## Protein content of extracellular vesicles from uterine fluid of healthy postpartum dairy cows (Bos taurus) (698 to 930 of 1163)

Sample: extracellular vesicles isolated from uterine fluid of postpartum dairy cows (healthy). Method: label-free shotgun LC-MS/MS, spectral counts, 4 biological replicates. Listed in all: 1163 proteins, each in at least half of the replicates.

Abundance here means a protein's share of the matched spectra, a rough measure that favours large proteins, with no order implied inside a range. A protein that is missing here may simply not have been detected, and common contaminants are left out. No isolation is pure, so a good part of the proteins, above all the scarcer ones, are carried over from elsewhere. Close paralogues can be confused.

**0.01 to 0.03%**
symbol	protein_name
A0A3Q1LPG0	Ig-like domain-containing protein
A0A3Q1LT19	Ig-like domain-containing protein
A0A3Q1LT94	
ABCE1	ABCE1 protein
ABCF1	ATP-binding cassette sub-family F member 1
ACLY	ATP-citrate synthase
ACTR2	Actin-related protein 2
ADA	Adenosine deaminase
AGO3	Protein argonaute-3
AHCYL1	AHCYL1 protein
AHNAK2	AHNAK nucleoprotein 2
AK1	Adenylate kinase isoenzyme 1
AKR1B1	Aldo-keto reductase family 1 member B1
AP1B1	AP complex subunit beta
AP1M2	AP-1 complex subunit mu-2
APRT	Adenine phosphoribosyltransferase
ARF1/ARF2/ARF3	ADP-ribosylation factor 1
ARL3	ADP-ribosylation factor-like protein 3
ARPC2	Actin-related protein 2/3 complex subunit 2
ATP6AP2	Renin receptor
ATP6V1A	V-type proton ATPase catalytic subunit A
ATP8A2/ATP8A1	Phospholipid-transporting ATPase IB
ATXN2L	Ataxin 2 like
B3GNT3	Hexosyltransferase
B4GALT1	Beta-1,4-galactosyltransferase 1
BPNT1	3'(2'),5'-bisphosphate nucleotidase 1
BROX	BRO1 domain-containing protein BROX
BUB3	Mitotic checkpoint protein BUB3
C4	Complement C4
C9	Complement component C9
CA1	Carbonic anhydrase 1
CCAR1	Cell division cycle and apoptosis regulator protein 1
CCT4	T-complex protein 1 subunit delta
CCT5	T-complex protein 1 subunit epsilon
CD47	Leukocyte surface antigen CD47
CEACAM1	CEA cell adhesion molecule 1
CENPV	Centromere protein V
CHMP1B	Charged multivesicular body protein 1b
CIB1	Calcium and integrin-binding protein 1
CLDN3	Claudin-3
COL1A1	Collagen alpha-1(I) chain
COL3A1	Collagen alpha-1(III) chain
COL4A1	Collagen alpha-1(IV) chain
COPE	Coatomer subunit epsilon
COTL1	Coactosin-like protein
CPNE1	Copine-1
CSE1L	Exportin-2
CSN3	Kappa-casein
CSNK2A1	Casein kinase II subunit alpha
CSNK2B	Casein kinase II subunit beta
CSRP1	Cysteine and glycine-rich protein 1
CTSD	Cathepsin D
CTTN	Src substrate cortactin
DCAF8	DDB1 and CUL4 associated factor 8
DDAH1	N(G),N(G)-dimethylarginine dimethylaminohydrolase 1
DDOST	Dolichyl-diphosphooligosaccharide--protein glycosyltransferase 48 kDa subunit
DGKA	Diacylglycerol kinase alpha
DHX15	RNA helicase
DNAH5	Dynein axonemal heavy chain 5
DPP4	Dipeptidyl peptidase 4
DRG1	Developmentally-regulated GTP-binding protein 1
DSTN	Destrin
DYNC2H1	Dynein cytoplasmic 2 heavy chain 1
EEF1B	Elongation factor 1-beta
EFEMP1	EGF-containing fibulin-like extracellular matrix protein 1
EFR3A	EFR3 homolog A
EIF2B4	Translation initiation factor eIF2B subunit delta
EIF3I	Eukaryotic translation initiation factor 3 subunit I
EIF3L	Eukaryotic translation initiation factor 3 subunit L
ELAVL1	ELAV-like protein
EMILIN2	Elastin microfibril interfacer 2
EPHX1	Epoxide hydrolase
ERLIN1	ER lipid raft associated 1
ERP29	Endoplasmic reticulum resident protein 29
EVPL	Envoplakin
F11R	Junctional adhesion molecule A
FAM98A	Family with sequence similarity 98 member A
FBXO6	F-box only protein 6
FHL2	Four and a half LIM domains protein 2
FKBP15	peptidylprolyl isomerase
FKBP4	Peptidyl-prolyl cis-trans isomerase FKBP4
FLII	FLII actin remodeling protein
FLOT1	Flotillin-1
FOLR1	Folate receptor alpha
FTH1	Ferritin heavy chain
FUS	RNA-binding protein FUS
GALM	Galactose mutarotase
GALNT7	Polypeptide N-acetylgalactosaminyltransferase
GC	Vitamin D-binding protein
GDA	Guanine deaminase
GDI1	Rab GDP dissociation inhibitor alpha
GIPC2	PDZ domain-containing protein GIPC2
GIT2	GIT ArfGAP 2
GNG5	Guanine nucleotide-binding protein G(I)/G(S)/G(O) subunit gamma-5
GPX1	Glutathione peroxidase 1
GRB2	Growth factor receptor-bound protein 2
GSR	Glutathione reductase
GTPBP1	GTP-binding protein 1
H1-0	Histone H1.0
HABP2	Factor VII-activating protease
HEBP1	Heme-binding protein 1
HGS	Hepatocyte growth factor-regulated tyrosine kinase substrate
HNRNPDL	Heteroous nuclear ribonucleoprotein D like
HSPG2	Heparan sulfate proteoglycan 2
IGF2BP2	Insulin-like growth factor 2 mRNA-binding protein 2
ILK	Scaffold protein ILK
IPO4	Importin 4
IPO5	Importin 5
IST1	IST1 homolog
ITGA2	Integrin alpha-2
ITGAV	Integrin alpha-V
ITGB6	Integrin beta-6
ITIH4	Inter-alpha-trypsin inhibitor heavy chain H4
KHSRP	Far upstream element-binding protein 2
KIF2A	Kinesin-like protein KIF2A
LAMC1	Laminin subunit gamma 1
LAMP1	Lysosome-associated membrane glycoprotein 1
LAP3	Cytosol aminopeptidase
LCP1	Lymphocyte cytosolic protein 1
LGALS1	Galectin-1
LGALS7	Galectin
LIMK2	LIM domain kinase 2
LIMS2	LIM and senescent cell antigen-like-containing domain protein 2
LMAN1	Lectin, mannose binding 1
LOC132343864	Elongin-B
LOC618377	Midkine
LRRC47	Leucine rich repeat containing 47
LY6G6E	Lymphocyte antigen 6 complex locus G6E
M6PR	Cation-dependent mannose-6-phosphate receptor
MAL2	Protein MAL2
MAT2B	Methionine adenosyltransferase 2 subunit beta
MATR3	Matrin-3
MIF	Macrophage migration inhibitory factor
MT1/MT1A	Metallothionein-I, hippocampal
MYADM	Myeloid-associated differentiation marker
MYCBP2	RCR-type E3 ubiquitin transferase
MYH11	Myosin heavy chain 11
MYL1/MYL3	Myosin light chain 1/3, skeletal muscle isoform
NCSTN	Nicastrin
NME2	Nucleoside diphosphate kinase B
NOP2	NOP2 nucleolar protein
OLFM4	Olfactomedin 4
P13752	BOLA class I histocompatibility antigen, alpha chain BL3-6
PABPN1	Polyadenylate-binding protein 2
PACSIN2	Protein kinase C and casein kinase substrate in neurons 2
PALS1	Protein PALS1
PDCD4	Programmed cell death protein 4
PDE4DIP	Phosphodiesterase 4D interacting protein
PDS5A	PDS5 cohesin associated factor A
PFKFB2	6-phosphofructo-2-kinase/fructose-2,6-bisphosphatase 2
PGR	Progesterone receptor
PI4KA	Phosphatidylinositol 4-kinase alpha
PLCB4	1-phosphatidylinositol 4,5-bisphosphate phosphodiesterase beta-4
PLG	PLG protein
PLS1	Plastin-1
PLS3	Plastin-3
POR	NADPH--cytochrome P450 reductase
PPP1CC/PPP1CB	Serine/threonine-protein phosphatase PP1-gamma catalytic subunit
PPP2R2A	Serine/threonine-protein phosphatase 2A 55 kDa regulatory subunit B
PRDX2	Peroxiredoxin-2
PRNP	Major prion protein
PRPH/DES/NEFM/…	Peripherin
PSMB3	Proteasome subunit beta type-3
PSMB4	Proteasome subunit beta type-4
PSMD1	26S proteasome non-ATPase regulatory subunit 1
PSMD5	26S proteasome non-ATPase regulatory subunit 5
PTBP3	Polypyrimidine tract binding protein 3
PTGES3	Prostaglandin E synthase 3
PTK7	Protein tyrosine kinase 7 (inactive)
PTPRS	protein-tyrosine-phosphatase
PTTG1IP	PTTG1 interacting protein
PYGL	Glycogen phosphorylase, liver form
RAB14	Ras-related protein Rab-14
RAB1B	Ras-related protein Rab-1B
RAB21	Ras-related protein Rab-21
RAB2A	RAB2A, member RAS onco family
RAB6B	Ras-related protein Rab-6B
RAB8A/RAB15	Ras-related protein Rab-8A
RABEP1	Rabaptin, RAB GTPase binding effector protein 1
RAD50	RAD50 double strand break repair protein
RALY	RALY heteroous nuclear ribonucleoprotein
RAP1B	Ras-related protein Rap-1b
RBM4	RNA-binding protein 4
RBMX	RNA-binding motif protein, X chromosome
REPS1	RALBP1 associated Eps domain containing 1
RETN	Resistin
RHOB	Rho-related GTP-binding protein RhoB
RNPEP	Arginyl aminopeptidase
ROCK2	Rho-associated protein kinase 2
RPS10	Small ribosomal subunit protein eS10
RPS15	Small ribosomal subunit protein uS19
RPS6KA6	Ribosomal protein S6 kinase
RPTN	Repetin
RRAS2	RAS related 2
SAA3	Serum amyloid A-3 protein
SARG	Specifically androgen-regulated gene protein
SCAMP3	Secretory carrier-associated membrane protein 3
SEC24C	SEC24 homolog C, COPII coat complex component
SEC61B	Protein transport protein Sec61 subunit beta
SEPTIN9	Septin 9
SERPINB6	Serpin B6
SERPINH1	Serpin H1
SF3B2	Splicing factor 3b subunit 2
SFN	14-3-3 protein sigma
SFRP1	Secreted frizzled-related protein 1
SKP1	S-phase kinase-associated protein 1
SLC12A2	Solute carrier family 12 member 2
SLC15A2	Solute carrier family 15 member 2
SLC5A6	Solute carrier family 5 member 6
SNRPD3	Small nuclear ribonucleoprotein Sm D3
SOX17	SRY-box transcription factor 17
SQSTM1	Sequestosome 1
SRI	Sorcin
SRSF9	SFRS9 protein
ST13	Heat shock 70kD protein binding protein
SUSD2	Sushi domain containing 2
TARDBP	TAR DNA-binding protein 43
TMED4	Transmembrane p24 trafficking protein 4
TMED7	TMED7 protein
TRA2B	Transformer-2 protein homolog beta
TSPAN1	Tetraspanin-1
TXNDC5	Thioredoxin domain containing 5
U2AF2	Splicing factor U2AF subunit
UBA1	Ubiquitin-like modifier-activating enzyme 1
UBE2N	Ubiquitin-conjugating enzyme E2 N
USO1	General vesicular transport factor p115
USP9X	Ubiquitinyl hydrolase 1
VPS13C	Vacuolar protein sorting 13 homolog C
WARS1	Tryptophan--tRNA ligase, cytoplasmic
WASL	Actin nucleation-promoting factor WASL
WDR77	Methylosome protein WDR77
YWHAB	14-3-3 protein beta/alpha
YWHAH	14-3-3 protein eta